Short-chain dehydrogenase (NCU01107), Neurospora crassa

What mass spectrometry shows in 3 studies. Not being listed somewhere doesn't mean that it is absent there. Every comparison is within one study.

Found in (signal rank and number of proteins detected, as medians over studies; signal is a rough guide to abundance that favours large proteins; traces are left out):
- conidia — no. 290 of 3600 (1 study)
- mycelium — no. 910 of 3600 (1 study)
- cultured cells — no. 1000 of 3200 (2 studies, 510 to 1600)